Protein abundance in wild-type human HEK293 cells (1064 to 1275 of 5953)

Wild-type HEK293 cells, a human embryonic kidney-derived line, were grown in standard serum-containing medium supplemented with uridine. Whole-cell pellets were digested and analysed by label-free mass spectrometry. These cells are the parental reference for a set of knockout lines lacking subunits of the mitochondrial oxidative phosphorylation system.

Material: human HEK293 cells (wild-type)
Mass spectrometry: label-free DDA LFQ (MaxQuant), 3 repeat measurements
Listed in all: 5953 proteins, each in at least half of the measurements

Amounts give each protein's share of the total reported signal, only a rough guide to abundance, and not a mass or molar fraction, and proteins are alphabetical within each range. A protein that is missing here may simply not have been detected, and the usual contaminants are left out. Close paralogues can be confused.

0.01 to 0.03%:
ATP-binding cassette sub-family D member 3 (ABCD3)
Acyl-coenzyme A thioesterase 1 (ACOT1)
Fatty acid CoA ligase Acsl3 (ACSL3)
Adenylosuccinate synthetase isozyme 2 (ADSS2)
Mitochondrial inner membrane m-AAA protease component AFG3L2 (AFG3L2)
Aminoacyl tRNA synthase complex-interacting multifunctional protein 1 (AIMP1)
Aminoacyl tRNA synthase complex-interacting multifunctional protein 2 (AIMP2)
Aflatoxin B1 aldehyde reductase member 2 (AKR7A2)
Aldehyde dehydrogenase, mitochondrial (ALDH2)
4-trimethylaminobutyraldehyde dehydrogenase (ALDH9A1)
AP-1 complex subunit beta-1 (AP1B1)
Amyloid-beta precursor protein (APP)
Actin-related protein 2/3 complex subunit 1A (ARPC1A)
Actin-related protein 2/3 complex subunit 3 (ARPC3)
Outer mitochondrial transmembrane helix translocase (ATAD1)
V-type proton ATPase 16 kDa proteolipid subunit c (ATP6V0C)
V-type proton ATPase catalytic subunit A (ATP6V1A)
V-type proton ATPase subunit G 1 (ATP6V1G1)
Tyrosine-protein kinase BAZ1B (BAZ1B)
Pre-mRNA-splicing factor SPF27 (BCAS2)
Ribosome biogenesis protein BOP1 (BOP1)
Mitotic checkpoint protein BUB3 (BUB3)
Caspase-8 (CASP8)
Cell cycle and apoptosis regulator protein 2 (CCAR2)
Coiled-coil domain-containing protein 86 (CCDC86)
Centromere protein V (CENPV)
Chromodomain-helicase-DNA-binding protein 4 (CHD4)
Calcium homeostasis endoplasmic reticulum protein (CHERP)
Charged multivesicular body protein 4b (CHMP4B)
Methylosome subunit pICln (CLNS1A)
UMP-CMP kinase (CMPK1)
Cytosolic non-specific dipeptidase (CNDP2)
2',3'-cyclic-nucleotide 3'-phosphodiesterase (CNP)
Catechol O-methyltransferase (COMT)
Coatomer subunit alpha (COPA)
Coatomer subunit beta (COPB1)
Carboxypeptidase D (CPD)
Oxygen-dependent coproporphyrinogen-III oxidase, mitochondrial (CPOX)
Probable serine carboxypeptidase CPVL (CPVL)
Cold shock domain-containing protein E1 (CSDE1)
Src substrate cortactin (CTTN)
Dynactin subunit 2 (DCTN2)
N(G),N(G)-dimethylarginine dimethylaminohydrolase 1 (DDAH1)
DDRGK domain-containing protein 1 (DDRGK1)
Probable ATP-dependent RNA helicase DDX23 (DDX23)
ATP-dependent RNA helicase DDX39A (DDX39A)
Probable ATP-dependent RNA helicase DDX46 (DDX46)
7-dehydrocholesterol reductase (DHCR7)
Developmentally-regulated GTP-binding protein 1 (DRG1)
Desmoplakin (DSP)
Epithelial cell-transforming sequence 2 oncogene-like (ECT2L)
Eukaryotic translation initiation factor 2 subunit 2 (EIF2S2)
Eukaryotic translation initiation factor 3 subunit E (EIF3E)
Eukaryotic translation initiation factor 4B (EIF4B)
Eukaryotic translation initiation factor 5B (EIF5B)
Zinc phosphodiesterase ELAC protein 2 (ELAC2)
Ribosomal RNA small subunit methyltransferase NEP1 (EMG1)
Protein enabled homolog (ENAH)
Eukaryotic peptide chain release factor subunit 1 (ETF1)
Oxaloacetate tautomerase FAHD1, mitochondrial (FAHD1)
Protein FAM136A (FAM136A)
Phenylalanine--tRNA ligase alpha subunit (FARSA)
Peptidyl-prolyl cis-trans isomerase FKBP8 (FKBP8)
Flotillin-1 (FLOT1)
Ferritin light chain (FTL)
RNA-binding protein FXR1 (FXR1)
RNA-binding protein FXR2 (FXR2)
Ras GTPase-activating protein-binding protein 2 (G3BP2)
ATPase GET3 (GET3)
Guanine nucleotide-binding protein-like 3 (GNL3)
Growth factor receptor-bound protein 2 (GRB2)
Glutamate-rich WD repeat-containing protein 1 (GRWD1)
Glutathione reductase, mitochondrial (GSR)
E3 ubiquitin-protein ligase HECTD1 (HECTD1)
HIG1 domain family member 2A, mitochondrial (HIGD2A)
High mobility group protein HMGI-C (HMGA2)
Heterogeneous nuclear ribonucleoprotein H2 (HNRNPH2)
GTPase HRas (HRAS)
Hsp70-binding protein 1 (HSPBP1)
Heat shock protein 105 kDa (HSPH1)
Isopentenyl-diphosphate Delta-isomerase 1 (IDI1)
Protein Red (IK)
Inositol-3-phosphate synthase 1 (ISYNA1)
Integrin alpha-6 (ITGA6)
Isovaleryl-CoA dehydrogenase, mitochondrial (IVD)
Junction plakoglobin (JUP)
Kinesin-1 heavy chain (KIF5B)
Importin subunit alpha-7 (KPNA6)
LIM and SH3 domain protein 1 (LASP1)
LIM domain and actin-binding protein 1 (LIMA1)
Leucine-rich repeat-containing protein 47 (LRRC47)
Cell growth-regulating nucleolar protein (LYAR)
Cation-dependent mannose-6-phosphate receptor (M6PR)
Microtubule-associated protein 1 light chain 3 beta (MAP1LC3B/MAP1LC3B2)
Dual specificity mitogen-activated protein kinase kinase 2 (MAP2K2)
Mitogen-activated protein kinase 1 (MAPK1)
DNA replication licensing factor MCM6 (MCM6)
Malectin (MLEC)
Large ribosomal subunit protein uL11m (MRPL11)
Large ribosomal subunit protein uL16m (MRPL16)
Large ribosomal subunit protein mL43 (MRPL43)
Large ribosomal subunit protein mL53 (MRPL53)
Small ribosomal subunit protein bS16m (MRPS16)
Small ribosomal subunit protein mS22 (MRPS22)
Small ribosomal subunit protein mS23 (MRPS23)
Small ribosomal subunit protein mS26 (MRPS26)
Small ribosomal subunit protein mS27 (MRPS27)
Large ribosomal subunit protein mL65 (MRPS30)
Small ribosomal subunit protein bS6m (MRPS6)
Small ribosomal subunit protein uS7m (MRPS7)
Mitochondrial carrier homolog 2 (MTCH2)
Protein LYRIC (MTDH)
Metaxin-2 (MTX2)
Matrix-remodeling-associated protein 7 (MXRA7)
Unconventional myosin-Ic (MYO1C)
N-alpha-acetyltransferase 50 (NAA50)
NADH dehydrogenase [ubiquinone] 1 alpha subcomplex subunit 3 (NDUFA3)
NADH dehydrogenase [ubiquinone] 1 alpha subcomplex assembly factor 2 (NDUFAF2)
NADH dehydrogenase [ubiquinone] iron-sulfur protein 5 (NDUFS5)
NADH dehydrogenase [ubiquinone] iron-sulfur protein 6, mitochondrial (NDUFS6)
NADH dehydrogenase [ubiquinone] iron-sulfur protein 7, mitochondrial (NDUFS7)
NADH dehydrogenase [ubiquinone] iron-sulfur protein 8, mitochondrial (NDUFS8)
Neuroguidin (NGDN)
60S ribosome subunit biogenesis protein NIP7 homolog (NIP7)
Protein NipSnap homolog 1 (NIPSNAP1)
Ribosome biogenesis protein NSA2 homolog (NSA2)
NSFL1 cofactor p47 (NSFL1C)
RNA cytosine C(5)-methyltransferase NSUN2 (NSUN2)
Nuclear mitotic apparatus protein 1 (NUMA1)
Nuclear pore complex protein Nup155 (NUP155)
Nuclear pore complex protein Nup205 (NUP205)
Nuclear pore complex protein Nup50 (NUP50)
Oligosaccharyltransferase complex subunit OSTC (OSTC)
Protein RRP5 homolog (PDCD11)
Programmed cell death 6-interacting protein (PDCD6IP)
PDZ and LIM domain protein 1 (PDLIM1)
Sister chromatid cohesion protein PDS5 homolog A (PDS5A)
Proline-, glutamic acid- and leucine-rich protein 1 (PELP1)
14 kDa phosphohistidine phosphatase (PHPT1)
5'-3' exonuclease PLD3 (PLD3)
Xaa-Arg dipeptidase (PM20D2)
Polymerase delta-interacting protein 3 (POLDIP3)
DNA-directed RNA polymerases I, II, and III subunit RPABC1 (POLR2E)
Neurabin-1 (PPP1R9A)
Protein arginine N-methyltransferase 5 (PRMT5)
Ribose-phosphate pyrophosphokinase 2 (PRPS2)
Protein PRRC2A (PRRC2A)
Proteasome subunit alpha type-2 (PSMA2)
Proteasome subunit alpha type-4 (PSMA4)
Proteasome subunit beta type-5 (PSMB5)
26S proteasome regulatory subunit 7 (PSMC2)
26S proteasome regulatory subunit 6A (PSMC3)
26S proteasome regulatory subunit 8 (PSMC5)
26S proteasome non-ATPase regulatory subunit 13 (PSMD13)
26S proteasome non-ATPase regulatory subunit 8 (PSMD8)
Paraspeckle component 1 (PSPC1)
Small ribosomal subunit protein mS39 (PTCD3)
Tyrosine-protein phosphatase non-receptor type 11 (PTPN11)
Pyrroline-5-carboxylate reductase 2 (PYCR2)
Ras-related protein Rab-14 (RAB14)
Ras-related protein Rab-2A (RAB2A)
UV excision repair protein RAD23 homolog A (RAD23A)
UV excision repair protein RAD23 homolog B (RAD23B)
mRNA export factor RAE1 (RAE1)
Ras-related protein Ral-A (RALA)
E3 SUMO-protein ligase RanBP2 (RANBP2)
Ras-related protein Rap-2a (RAP2A)
Radixin (RDX)
Ribosomal protein uL30-like (RPL7L1)
RRP12-like protein (RRP12)
Ribosome biogenesis regulatory protein homolog (RRS1)
Sacsin (SACS)
Sorting and assembly machinery component 50 homolog (SAMM50)
Small COPII coat GTPase SAR1A (SAR1A)
Secretory carrier-associated membrane protein 3 (SCAMP3)
Translocation protein SEC63 homolog (SEC63)
Septin-11 (SEPTIN11)
Superkiller complex protein 8 (SKIC8)
Electrogenic aspartate/glutamate antiporter SLC25A13, mitochondrial (SLC25A13)
ADP/ATP translocase 1 (SLC25A4)
Sorting nexin-2 (SNX2)
Sorcin (SRI)
Signal recognition particle subunit SRP68 (SRP68)
Serine/arginine-rich splicing factor 5 (SRSF5)
Dolichyl-diphosphooligosaccharide--protein glycosyltransferase subunit STT3A (STT3A)
Transcription elongation factor SPT6 (SUPT6H)
Mitochondrial import inner membrane translocase subunit Tim9 (TIMM9)
Talin-1 (TLN1)
Transmembrane 9 superfamily member 3 (TM9SF3)
Transmembrane emp24 domain-containing protein 2 (TMED2)
Sigma intracellular receptor 2 (TMEM97)
Transportin-1 (TNPO1)
Torsin-1A-interacting protein 1 (TOR1AIP1)
Tripeptidyl-peptidase 1 (TPP1)
Nucleoprotein TPR (TPR)
Thiosulfate sulfurtransferase (TST)
Tubulin--tyrosine ligase-like protein 12 (TTLL12)
Thioredoxin-like protein 1 (TXNL1)
Thioredoxin reductase 2, mitochondrial (TXNRD2)
Thymidylate synthase (TYMS)
U2 snRNP-associated SURP motif-containing protein (U2SURP)
Ubiquitin-associated protein 2-like (UBAP2L)
Ubiquilin-4 (UBQLN4)
Ubiquinol-cytochrome c reductase complex assembly factor 2 (UQCC2)
Cytochrome b-c1 complex subunit 9 (UQCR10)
U3 small nucleolar RNA-associated protein 14 homolog A (UTP14A)
Utrophin (UTRN)
WW domain-binding protein 11 (WBP11)
WD repeat-containing protein 1 (WDR1)
WD repeat-containing protein 43 (WDR43)
Exportin-5 (XPO5)
CAAX prenyl protease 1 homolog (ZMPSTE24)